**Aerobic versus anaerobic growth of uropathogenic Escherichia coli CFT073 in glucose minimal medium (rows 1–282 of 565)**

Wild-type CFT073 cultures were sparged either with a nitrogen and carbon dioxide mix to exclude oxygen or with a mix containing 25% oxygen, in glucose minimal medium with sufficient iron. Without oxygen, E. coli switches to fermentation and anaerobic respiration. With oxygen, it uses aerobic respiration and the TCA cycle, and because iron is then mostly ferric and poorly available, it relies more on siderophores.

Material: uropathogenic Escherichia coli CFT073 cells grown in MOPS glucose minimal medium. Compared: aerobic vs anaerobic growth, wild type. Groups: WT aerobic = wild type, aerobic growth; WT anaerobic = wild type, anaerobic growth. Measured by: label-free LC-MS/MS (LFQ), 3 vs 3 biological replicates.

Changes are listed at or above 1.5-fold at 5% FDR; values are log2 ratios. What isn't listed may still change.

Of 2626 proteins tested, 273 were higher and 292 lower in “WT aerobic” than in “WT anaerobic”.

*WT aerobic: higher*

| Symbol | Description | Log2 ratio | Same direction in | q |
| --- | --- | --- | --- | --- |
| trhO | tRNA uridine(34) hydroxylase | +8.5 | 3/3 | 4e-05 |
| iroB | Enterobactin C-glucosyltransferase | +7.2 | 3/3 | 1e-05 |
| iucB | IucB protein | +7.0 | 3/3 | 0.0004 |
| chuA | Outer membrane heme/hemoglobin receptor | +6.9 | 3/3 | 0.0001 |
| nrdE | Ribonucleoside-diphosphate reductase | +6.7 | 3/3 | 0.0001 |
| mqo | Probable malate:quinone oxidoreductase | +5.6 | 3/3 | 0.002 |
| chuT | Putative Periplasmic binding protein | +5.5 | 3/3 | 0.02 |
| sitA | SitA protein | +5.4 | 3/3 | 3e-05 |
| yqeF | Probable acetyl-CoA acetyltransferase | +5.3 | 3/3 | 0.005 |
| ycdI | Hypothetical transcriptional regulator ydcI | +5.0 | 3/3 | 0.001 |
| sitB | SitB protein | +4.9 | 3/3 | 0.001 |
| entF | Enterobactin synthase component F | +4.8 | 3/3 | 5e-05 |
| entB | Enterobactin synthase component B | +4.6 | 3/3 | 0.0001 |
| gatA | PTS system galactitol-specific EIIA component | +4.4 | 3/3 | 0.0006 |
| efeB | Deferrochelatase | +4.2 | 3/3 | 3e-05 |
| entH | Proofreading thioesterase EntH | +4.1 | 3/3 | 0.0008 |
| iucD | IucD protein | +4.1 | 3/3 | 8e-05 |
| iucA | IucA protein | +3.9 | 3/3 | 0.004 |
| c5174 | Putative iron-regulated outer membrane virulence protein | +3.7 | 3/3 | 0.001 |
| waaB | Lipopolysaccharide 1,6-galactosyltransferase | +3.7 | 2/2 | 0.02 |
| yeiQ | Hypothetical oxidoreductase yeiQ | +3.6 | 3/3 | 0.01 |
| sodA | Superoxide dismutase [Mn] | +3.6 | 3/3 | 0.0002 |
| iscR | HTH-type transcriptional regulator IscR | +3.6 | 3/3 | 1e-05 |
| mepS | Murein DD-endopeptidase MepS/Murein LD-carboxypeptidase | +3.5 | 3/3 | 0.0009 |
| yncE | Uncharacterized protein YncE | +3.5 | 3/3 | 6e-06 |
| entA | 2,3-dihydro-2,3-dihydroxybenzoate dehydrogenase | +3.4 | 3/3 | 3e-05 |
| efeO | Iron uptake system component EfeO | +3.4 | 3/3 | 4e-06 |
| hlyA | Hemolysin A | +3.3 | 3/3 | 3e-05 |
| yojI | ABC transporter ATP-binding/permease protein YojI | +3.2 | 3/3 | 6e-05 |
| fhuC | Iron(3+)-hydroxamate import ATP-binding protein FhuC | +3.2 | 3/3 | 0.004 |
| entE | Enterobactin synthase component E | +3.2 | 3/3 | 8e-05 |
| ybiJ | Uncharacterized protein YbiJ | +3.2 | 3/3 | 0.004 |
| yejG | Uncharacterized protein YejG | +3.1 | 3/3 | 5e-05 |
| c3610 | Putative receptor | +3.1 | 3/3 | 0.004 |
| exbD | Biopolymer transport protein ExbD | +3.1 | 3/3 | 0.002 |
| cyoB | Cytochrome bo(3) ubiquinol oxidase subunit 1 | +3.1 | 3/3 | 0.005 |
| ndk | Nucleoside diphosphate kinase | +3.1 | 3/3 | 3e-06 |
| yddA | Inner membrane ABC transporter ATP-binding protein YddA | +3.0 | 3/3 | 0.002 |
| chuX | Heme utilization cystosolic carrier protein HutX | +3.0 | 3/3 | 0.0002 |
| glpE | Thiosulfate sulfurtransferase GlpE | +2.9 | 3/3 | 0.007 |
| yigI | Medium/long-chain acyl-CoA thioesterase YigI | +2.9 | 3/3 | 4e-05 |
| gatZ | D-tagatose-1,6-bisphosphate aldolase subunit GatZ | +2.9 | 3/3 | 0.0004 |
| c3770 | MurR/RpiR family transcriptional regulator | +2.8 | 3/3 | 0.002 |
| sdhC | Succinate dehydrogenase cytochrome b556 subunit | +2.7 | 3/3 | 0.02 |
| c0435 | cyclic-guanylate-specific phosphodiesterase | +2.7 | 3/3 | 2e-05 |
| crl | Sigma factor-binding protein Crl | +2.7 | 3/3 | 9e-06 |
| chuY | NAD(P)-binding domain-containing protein | +2.5 | 3/3 | 0.0006 |
| bioC | Malonyl-[acyl-carrier protein] O-methyltransferase | +2.5 | 3/3 | 0.0008 |
| betB | Betaine aldehyde dehydrogenase | +2.5 | 3/3 | 4e-05 |
| iroE | Apo-salmochelin esterase | +2.5 | 3/3 | 0.03 |
| c3774 | Ferric enterobactin transport ATP-binding protein fepC | +2.5 | 3/3 | 0.003 |
| intS | Prophage integrase IntS | +2.4 | 3/3 | 0.04 |
| gatY | D-tagatose-1,6-bisphosphate aldolase subunit GatY | +2.4 | 3/3 | 0.02 |
| argF | Ornithine carbamoyltransferase subunit F | +2.4 | 3/3 | 0.01 |
| iutA | Ferric aerobactin receptor | +2.4 | 3/3 | 0.0002 |
| sdhD | Succinate dehydrogenase hydrophobic membrane anchor subunit | +2.3 | 3/3 | 0.02 |
| yceI | Protein YceI | +2.3 | 3/3 | 3e-05 |
| sufE | Cysteine desulfuration protein SufE | +2.3 | 3/3 | 0.006 |
| sucD | Succinate--CoA ligase [ADP-forming] subunit alpha | +2.3 | 3/3 | 3e-06 |
| acnB | Aconitate hydratase B | +2.3 | 3/3 | 4e-06 |
| sucC | Succinate--CoA ligase [ADP-forming] subunit beta | +2.3 | 3/3 | 4e-06 |
| folX | Dihydroneopterin triphosphate 2'-epimerase | +2.2 | 3/3 | 4e-05 |
| selO | Protein nucleotidyltransferase SelO | +2.2 | 3/3 | 0.03 |
| icd | Isocitrate dehydrogenase [NADP] | +2.2 | 3/3 | 3e-06 |
| folE | GTP cyclohydrolase 1 | +2.2 | 3/3 | 5e-06 |
| c3771 | Putative iron compound-binding protein of ABC transporter family | +2.2 | 3/3 | 0.003 |
| iucC | IucC protein | +2.2 | 3/3 | 0.02 |
| sucA | 2-oxoglutarate dehydrogenase E1 component | +2.1 | 3/3 | 3e-06 |
| ilvB | Acetolactate synthase isozyme 1 large subunit | +2.1 | 3/3 | 2e-05 |
| yddB | TonB-dependent receptor plug domain-containing protein | +2.1 | 3/3 | 0.006 |
| sdhB | Succinate dehydrogenase iron-sulfur subunit | +2.1 | 3/3 | 5e-06 |
| exbB | Biopolymer transport protein ExbB | +2.1 | 3/3 | 8e-05 |
| ilvN | Acetolactate synthase isozyme 1 small subunit | +2.1 | 3/3 | 0.0002 |
| ppsA | Phosphoenolpyruvate synthase | +2.0 | 3/3 | 5e-06 |
| lldD | L-lactate dehydrogenase | +2.0 | 3/3 | 0.0006 |
| fepA | Ferrienterobactin receptor | +2.0 | 3/3 | 0.03 |
| sdhA | Succinate dehydrogenase flavoprotein subunit | +2.0 | 3/3 | 5e-06 |
| gcd | Glucose dehydrogenase | +2.0 | 3/3 | 4e-06 |
| tgt | Queuine tRNA-ribosyltransferase | +2.0 | 3/3 | 4e-06 |
| sthA | Soluble pyridine nucleotide transhydrogenase | +2.0 | 3/3 | 1e-05 |
| iscS | Cysteine desulfurase IscS | +2.0 | 3/3 | 5e-05 |
| hmp | Flavohemoprotein | +2.0 | 3/3 | 0.0002 |
| fumC | Fumarate hydratase class II | +1.9 | 3/3 | 2e-05 |
| pqqL | Probable zinc protease pqqL | +1.9 | 3/3 | 0.006 |
| c4509 | Adenylyl/Guanylyl and SMODS C-terminal sensor domain-containing protein | +1.9 | 3/3 | 0.04 |
| yggG | Putative metalloprotease yggG | +1.9 | 3/3 | 0.0004 |
| yobH | Uncharacterized protein YobH | +1.8 | 3/3 | 0.01 |
| yobA | Protein YobA | +1.8 | 3/3 | 0.004 |
| ade | Adenine deaminase | +1.7 | 3/3 | 0.04 |
| iscU | Iron-sulfur cluster assembly scaffold protein IscU | +1.7 | 3/3 | 4e-06 |
| sucB | Dihydrolipoyllysine-residue succinyltransferase component of 2-oxoglutarate dehydrogenase complex | +1.7 | 3/3 | 3e-06 |
| tsaC | Threonylcarbamoyl-AMP synthase | +1.7 | 3/3 | 0.0002 |
| msrB | Peptide methionine sulfoxide reductase MsrB | +1.6 | 3/3 | 0.0008 |
| lpdA | Dihydrolipoyl dehydrogenase | +1.6 | 3/3 | 3e-06 |
| putP | Sodium/proline symporter | +1.6 | 3/3 | 0.004 |
| thiC | Phosphomethylpyrimidine synthase | +1.6 | 3/3 | 1e-05 |
| yheV | Uncharacterized protein YheV | +1.6 | 3/3 | 0.004 |
| adhP | alcohol dehydrogenase | +1.6 | 3/3 | 0.0003 |
| phoH | Protein PhoH | +1.6 | 3/3 | 0.004 |
| ndh | Type II NADH:quinone oxidoreductase | +1.6 | 3/3 | 2e-05 |
| thiG | Thiazole synthase | +1.6 | 3/3 | 2e-05 |
| iraP | Anti-adapter protein IraP | +1.5 | 3/3 | 0.0002 |
| fumA | Fumarate hydratase class I, aerobic | +1.5 | 3/3 | 0.003 |
| thiF | Sulfur carrier protein ThiS adenylyltransferase | +1.5 | 3/3 | 0.0004 |
| rfaJ | Lipopolysaccharide 1,2-glucosyltransferase | +1.5 | 3/3 | 0.03 |
| yegD | Uncharacterized chaperone protein YegD | +1.5 | 3/3 | 0.0002 |
| rsd | Regulator of sigma D | +1.5 | 3/3 | 0.005 |
| betT | High-affinity choline transport protein | +1.5 | 3/3 | 0.006 |
| plaP | Low-affinity putrescine importer PlaP | +1.5 | 3/3 | 0.0007 |
| can | Carbonic anhydrase 2 | +1.4 | 3/3 | 0.005 |
| ygcF | 7-carboxy-7-deazaguanine synthase | +1.4 | 3/3 | 0.004 |
| lysA | Diaminopimelate decarboxylase | +1.4 | 3/3 | 3e-05 |
| thiH | 2-iminoacetate synthase | +1.4 | 3/3 | 0.0002 |
| mdh | Malate dehydrogenase | +1.4 | 3/3 | 6e-05 |
| nmpC | Outer membrane porin protein nmpC | +1.4 | 3/3 | 0.03 |
| tbpA | Thiamine-binding periplasmic protein | +1.4 | 3/3 | 3e-05 |
| nrdA | Ribonucleoside-diphosphate reductase 1 subunit alpha | +1.4 | 3/3 | 7e-05 |
| rsxC | Ion-translocating oxidoreductase complex subunit C | +1.4 | 3/3 | 0.0001 |
| yrfE | ADP compounds hydrolase nudE | +1.4 | 3/3 | 0.01 |
| aceF | Dihydrolipoyllysine-residue acetyltransferase component of pyruvate dehydrogenase complex | +1.4 | 3/3 | 1e-05 |
| fldA | Flavodoxin 1 | +1.4 | 3/3 | 0.02 |
| modF | ABC transporter ATP-binding protein ModF | +1.4 | 3/3 | 0.0002 |
| ggt | Glutathione hydrolase proenzyme | +1.3 | 3/3 | 0.002 |
| aceE | Pyruvate dehydrogenase E1 component | +1.3 | 3/3 | 2e-05 |
| trxC | Thioredoxin 2 | +1.3 | 3/3 | 0.003 |
| bioD | ATP-dependent dethiobiotin synthetase BioD | +1.3 | 3/3 | 0.01 |
| iroD | Iron(III) salmochelin esterase | +1.3 | 3/3 | 0.005 |
| hlyD | Membrane fusion protein (MFP) family protein | +1.3 | 3/3 | 0.007 |
| yhjL | Cellulose synthase operon protein C | +1.3 | 3/3 | 0.04 |
| phoA | Alkaline phosphatase | +1.3 | 3/3 | 0.006 |
| gpmA | 2,3-bisphosphoglycerate-dependent phosphoglycerate mutase | +1.3 | 3/3 | 5e-06 |
| chuS | Putative heme/hemoglobin transport protein | +1.3 | 3/3 | 0.0006 |
| fimB | Type 1 fimbriae regulatory protein FimB | +1.3 | 3/3 | 0.03 |
| fepB | Ferric enterobactin-binding periplasmic protein FepB | +1.3 | 3/3 | 0.02 |
| glaH | Glutarate 2-hydroxylase | +1.3 | 3/3 | 0.009 |
| c1220 | Phospho-2-dehydro-3-deoxyheptonate aldolase | +1.3 | 3/3 | 0.01 |
| metH | Methionine synthase | +1.2 | 3/3 | 4e-05 |
| c4771 | Putative carboxymethylenebutenolidase | +1.2 | 3/3 | 0.001 |

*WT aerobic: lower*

| Gene name | Protein name | Log2 ratio | Same direction in | q |
| --- | --- | --- | --- | --- |
| zraP | Signaling pathway modulator ZraP | -13.1 | 2/2 | 5e-05 |
| citE | Citrate lyase subunit beta | -12.4 | 3/3 | 2e-05 |
| ynfF | Probable dimethyl sulfoxide reductase chain ynfF | -9.5 | 3/3 | 5e-05 |
| aegA | Putative oxidoreductase AegA | -9.4 | 2/2 | 3e-05 |
| citF | Citrate lyase alpha chain | -8.8 | 3/3 | 3e-06 |
| nirD | Nitrite reductase (NADH) small subunit | -8.7 | 3/3 | 3e-05 |
| ynfG | Probable anaerobic dimethyl sulfoxide reductase chain YnfG | -8.4 | 3/3 | 0.001 |
| ynfE | Putative dimethyl sulfoxide reductase chain ynfE | -8.4 | 3/3 | 0.0001 |
| dmsA | Dimethyl sulfoxide reductase DmsA | -8.2 | 3/3 | 1e-05 |
| nirB | Nitrite reductase [NAD(P)H] large subunit | -7.5 | 3/3 | 2e-05 |
| hybA | Hydrogenase-2 operon protein hybA | -7.2 | 3/3 | 1e-05 |
| ubiU | Ubiquinone biosynthesis protein UbiU | -7.2 | 2/2 | 0.0008 |
| yjjI | YjjI protein | -7.0 | 3/3 | 0.001 |
| lpxP | Lipid A biosynthesis palmitoleoyltransferase | -7.0 | 3/3 | 0.001 |
| nikE | Nickel import ATP-binding protein NikE | -6.9 | 3/3 | 0.006 |
| cspI | Cold shock-like protein CspI | -6.2 | 3/3 | 0.0004 |
| cspB | Cold shock-like protein cspB | -5.9 | 3/3 | 0.0001 |
| hyaB | Hydrogenase-1 large chain | -5.7 | 3/3 | 0.0002 |
| cusF | Cation efflux system protein CusF | -5.6 | 3/3 | 0.0003 |
| fdhF | Formate dehydrogenase H | -5.5 | 3/3 | 9e-05 |
| nikA | Nickel-binding periplasmic protein | -5.4 | 3/3 | 0.02 |
| yjiM | Putative dehydratase subunit YjiM | -5.4 | 3/3 | 0.004 |
| nrdG | Anaerobic ribonucleoside-triphosphate reductase-activating protein | -5.4 | 2/2 | 8e-05 |
| c2158 | Sulfurtransferase | -5.4 | 3/3 | 2e-05 |
| c1572 | Putative capsid assembly protein of prophage | -5.3 | 3/3 | 0.004 |
| citD | Citrate lyase acyl carrier protein | -5.2 | 3/3 | 0.003 |
| ydfZ | Putative selenoprotein YdfZ | -5.2 | 3/3 | 3e-06 |
| frdC | Fumarate reductase subunit C | -5.2 | 3/3 | 0.004 |
| bioD2 | ATP-dependent dethiobiotin synthetase BioD 2 | -5.2 | 3/3 | 7e-06 |
| dmsB | Anaerobic dimethyl sulfoxide reductase chain B | -5.1 | 3/3 | 4e-05 |
| hybO | Hydrogenase-2 small chain | -5.0 | 3/3 | 0.001 |
| dcuB | Anaerobic C4-dicarboxylate transporter DcuB | -4.9 | 3/3 | 1e-05 |
| hypD | Hydrogenase maturation factor HypD | -4.9 | 3/3 | 0.0004 |
| cspG | Cold shock-like protein CspG | -4.9 | 3/3 | 0.0006 |
| fumB | Fumarate hydratase class I | -4.9 | 3/3 | 9e-06 |
| yebE | Inner membrane protein yebE | -4.8 | 3/3 | 1e-05 |
| cusA | Cation efflux system protein CusA | -4.5 | 3/3 | 0.0001 |
| yiaI | Putative electron transport protein ysaA | -4.5 | 2/2 | 0.002 |
| c2469 | Putative polyketide synthase | -4.5 | 3/3 | 0.0004 |
| tabA | Toxin-antitoxin biofilm protein TabA | -4.3 | 3/3 | 4e-05 |
| nrdD | Anaerobic ribonucleoside-triphosphate reductase | -4.3 | 3/3 | 1e-05 |
| cusB | Cation efflux system protein CusB | -4.3 | 3/3 | 2e-05 |
| c2467 | Putative 3-hydroxyacyl-CoA dehydrogenase | -4.1 | 3/3 | 0.03 |
| c2399 | Thoeris protein ThsB TIR-like domain-containing protein | -3.9 | 3/3 | 3e-06 |
| pgtC | Regulatory protein | -3.9 | 2/2 | 0.006 |
| yjgK | Protein yjgK | -3.9 | 3/3 | 0.0001 |
| hybE | Hydrogenase-2 operon protein HybE | -3.8 | 2/2 | 0.001 |
| ydeH | diguanylate cyclase | -3.8 | 2/2 | 0.03 |
| hydG | Transcriptional Regulatory protein zraR | -3.7 | 3/3 | 8e-05 |
| narG | Respiratory nitrate reductase 1 alpha chain | -3.7 | 3/3 | 8e-06 |
| hybD | Hydrogenase 2 maturation protease | -3.7 | 3/3 | 0.005 |
| mgtA | Magnesium-transporting ATPase, P-type 1 | -3.6 | 3/3 | 0.0009 |
| glnK | Nitrogen regulatory protein GlnK | -3.6 | 3/3 | 0.0002 |
| ydjY | Uncharacterized protein YdjY | -3.5 | 3/3 | 1e-05 |
| hypB | Hydrogenase maturation factor HypB | -3.5 | 3/3 | 0.0002 |
| narH | nitrate reductase (quinone) | -3.4 | 3/3 | 2e-05 |
| hycE | Formate hydrogenlyase subunit 5 | -3.4 | 3/3 | 0.0001 |
| c2463 | [acyl-carrier-protein] S-malonyltransferase | -3.3 | 3/3 | 0.005 |
| pepE | Peptidase E | -3.2 | 3/3 | 1e-05 |
| ynjE | Thiosulfate sulfurtransferase YnjE | -3.2 | 3/3 | 3e-05 |
| yhdZ | Hypothetical amino-acid ABC transporter ATP-binding protein yhdZ | -3.1 | 3/3 | 0.01 |
| ycbJ | Uncharacterized protein YcbJ | -3.0 | 2/2 | 0.005 |
| c2457 | Putative amidase | -3.0 | 3/3 | 0.006 |
| yobB | Uncharacterized protein YobB | -2.9 | 3/3 | 0.05 |
| ccp | Cytochrome c peroxidase Ccp | -2.9 | 3/3 | 0.006 |
| c2470 | Putative peptide/polyketide synthase | -2.9 | 3/3 | 0.008 |
| ydhV | Uncharacterized oxidoreductase YdhV | -2.9 | 3/3 | 0.04 |
| hybC | Hydrogenase-2 large chain | -2.8 | 3/3 | 4e-06 |
| c2468 | Putative polyketide synthase | -2.8 | 3/3 | 0.01 |
| ynjD | Hypothetical ABC transporter ATP-binding protein ynjD | -2.7 | 3/3 | 0.003 |
| ubiV | Ubiquinone biosynthesis protein UbiV | -2.7 | 3/3 | 0.0006 |
| ybaR | Copper-exporting P-type ATPase | -2.7 | 3/3 | 0.002 |
| garD | Galactarate dehydratase (L-threo-forming) | -2.7 | 3/3 | 0.006 |
| mlaC | Intermembrane phospholipid transport system binding protein MlaC | -2.7 | 3/3 | 0.004 |
| htrA | peptidase Do | -2.7 | 3/3 | 0.0004 |
| adhE | Bifunctional aldehyde-alcohol dehydrogenase AdhE | -2.6 | 3/3 | 1e-06 |
| ssuD | Alkanesulfonate monooxygenase | -2.6 | 3/3 | 0.003 |
| hmuV | Hemin import ATP-binding protein HmuV | -2.6 | 2/2 | 0.02 |
| c1843 | Glyceraldehyde-3-phosphate dehydrogenase | -2.5 | 3/3 | 0.002 |
| cusR | Transcriptional regulatory protein CusR | -2.5 | 3/3 | 9e-05 |
| cspA | Cold shock protein CspA | -2.5 | 3/3 | 0.01 |
| cusS | Sensor histidine kinase CusS | -2.5 | 3/3 | 0.0003 |
| hypE | Carbamoyl dehydratase HypE | -2.4 | 3/3 | 4e-06 |
| spy | Periplasmic chaperone Spy | -2.4 | 3/3 | 0.0005 |
| prpE | Propionate--CoA ligase | -2.4 | 3/3 | 0.04 |
| c2460 | Putative polyketide synthase | -2.3 | 3/3 | 0.003 |
| napA | Periplasmic nitrate reductase | -2.3 | 3/3 | 0.0002 |
| yqhD | Hypothetical oxidoreductase yqhD | -2.3 | 3/3 | 3e-06 |
| feoA | Fe(2+) transport protein A | -2.2 | 3/3 | 0.002 |
| frdA | Fumarate reductase flavoprotein subunit | -2.2 | 3/3 | 6e-06 |
| nanA2 | N-acetylneuraminate lyase 2 | -2.2 | 3/3 | 0.002 |
| hypF | Carbamoyltransferase HypF | -2.2 | 3/3 | 0.001 |
| yhcC | Protein YhcC | -2.2 | 2/2 | 0.02 |
| frdB | Fumarate reductase iron-sulfur subunit | -2.2 | 3/3 | 1e-05 |
| srkA | Stress response kinase A | -2.2 | 3/3 | 0.04 |
| ftnA | Bacterial non-heme ferritin | -2.1 | 3/3 | 8e-05 |
| c2393 | Uncharacterized protein | -2.1 | 3/3 | 0.0002 |
| sdaA | L-serine dehydratase 1 | -2.0 | 3/3 | 0.01 |
| gpmI | 2,3-bisphosphoglycerate-independent phosphoglycerate mutase | -2.0 | 3/3 | 0.0005 |
| lrhA | Probable HTH-type transcriptional regulator LrhA | -2.0 | 3/3 | 0.0002 |
| ygcY | Glucarate dehydratase related protein | -2.0 | 3/3 | 0.006 |
| yfcZ | UPF0381 protein YfcZ | -2.0 | 3/3 | 0.001 |
| yfiA | Ribosome-associated factor Y | -1.9 | 3/3 | 0.001 |
| ansB | L-asparaginase 2 | -1.9 | 3/3 | 0.005 |
| ytfJ | Uncharacterized protein YtfJ | -1.9 | 2/2 | 0.04 |
| pfkA | ATP-dependent 6-phosphofructokinase isozyme 1 | -1.9 | 3/3 | 5e-06 |
| pflB | Formate acetyltransferase 1 | -1.9 | 3/3 | 3e-06 |
| pepT | Peptidase T | -1.8 | 3/3 | 9e-06 |
| c2458 | Putative peptide synthetase | -1.8 | 3/3 | 0.001 |
| narP | Nitrate/nitrite response regulator protein NarP | -1.8 | 3/3 | 0.001 |
| oppB | Oligopeptide transport system permease protein OppB | -1.8 | 3/3 | 0.002 |
| c4514 | KAP NTPase domain-containing protein | -1.7 | 3/3 | 0.006 |
| hiuH | 5-hydroxyisourate hydrolase | -1.7 | 3/3 | 0.02 |
| c2155 | Protein ynjB | -1.7 | 3/3 | 1e-05 |
| narQ | Nitrate/nitrite sensor protein NarQ | -1.7 | 3/3 | 0.02 |
| c2464 | 3-sulfinopropanoyl-CoA desulfinase | -1.6 | 3/3 | 0.02 |
| c2453 | Putative polyketide synthase | -1.6 | 3/3 | 0.01 |
| yfbS | Uncharacterized transporter YfbS | -1.6 | 2/2 | 0.01 |
| ybbP | ABC3 transporter permease C-terminal domain-containing protein | -1.6 | 3/3 | 0.002 |
| yeaD | Putative glucose-6-phosphate 1-epimerase | -1.6 | 3/3 | 4e-05 |
| ubiT | Ubiquinone biosynthesis accessory factor UbiT | -1.6 | 3/3 | 0.0003 |
| qorB | Quinone oxidoreductase 2 | -1.6 | 3/3 | 0.0006 |
| ccmF | Cytochrome c-type biogenesis protein CcmF | -1.6 | 3/3 | 0.003 |
| dpiA | Transcriptional regulatory protein DpiA | -1.6 | 3/3 | 0.02 |
| borD | Prophage lipoprotein Bor homolog | -1.5 | 3/3 | 0.01 |
| cpxP | Periplasmic protein CpxP | -1.5 | 3/3 | 0.007 |
| edd | Phosphogluconate dehydratase | -1.5 | 3/3 | 0.0001 |
| frmB | S-formylglutathione hydrolase FrmB | -1.5 | 3/3 | 0.0006 |
| uxaB | Altronate oxidoreductase | -1.5 | 3/3 | 0.003 |
| c4511 | Uncharacterized protein | -1.5 | 3/3 | 0.03 |
| copA | Copper-exporting P-type ATPase | -1.5 | 3/3 | 0.002 |
| c1204 | Lipoprotein | -1.4 | 3/3 | 0.001 |
| ydfK | Qin prophage DNA-binding transcriptional regulator | -1.4 | 3/3 | 0.02 |
| c4512 | Uncharacterized protein | -1.4 | 3/3 | 0.009 |
| pykA | Pyruvate kinase II | -1.4 | 3/3 | 7e-06 |
| hycB | Formate hydrogenlyase subunit 2 | -1.4 | 2/2 | 0.03 |
| gudD | Glucarate dehydratase | -1.4 | 3/3 | 0.004 |
| ptsH | Phosphocarrier protein HPr | -1.4 | 3/3 | 0.001 |
| yagU | Inner membrane protein YagU | -1.4 | 3/3 | 0.007 |

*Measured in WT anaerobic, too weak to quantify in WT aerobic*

| Gene name | Protein name | Replicates detected |
| --- | --- | --- |
| hydH | Sensor histidine kinase ZraS | 3/3 |
| hycA | Formate hydrogenlyase regulatory protein HycA | 3/3 |
| hycF | Formate hydrogenlyase subunit 6 | 3/3 |
| aaaT | L-amino acid N-acetyltransferase AaaT | 3/3 |
| astD | N-succinylglutamate 5-semialdehyde dehydrogenase | 3/3 |

Anaerobic functions are lower in aerated cells: DMSO reductases, NADH-nitrite reductase, hydrogenases, formate hydrogenlyase, fumarate reductase, the anaerobic ribonucleotide reductase activase NrdG and citrate lyase. Aerobic cells have more malate:quinone oxidoreductase, NADH dehydrogenase I, succinyl-CoA synthetase and manganese superoxide dismutase. Siderophore systems, the SitAB manganese/iron transporter and the Efe ferrous iron uptake proteins are also higher, consistent with lower iron availability in air.